mltD (Membrane-bound lytic murein transglycosylase D) in Pseudomonas aeruginosa [Q9I2T2]

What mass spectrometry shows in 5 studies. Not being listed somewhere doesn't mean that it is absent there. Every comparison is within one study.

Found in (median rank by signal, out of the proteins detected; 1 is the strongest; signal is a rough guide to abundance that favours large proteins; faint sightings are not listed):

* cultured cells (Pseudomonas aeruginosa with Pseudomonas phage phiKZ) — #1100 of 3300 (1 study)
* cultured cells — #1300 of 2800 (5 studies, 1200 to 2600)

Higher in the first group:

* transition to carbon starvation (immediately after switch) vs 48 h nitrogen starvation, in Pseudomonas aeruginosa UCBPP-PA14 cells in MOPS minimal medium: 2.1x (n=4)
* nutrient-replete growth vs 48 h nitrogen starvation, in Pseudomonas aeruginosa UCBPP-PA14 cells in MOPS minimal medium: 4.3x (n=4)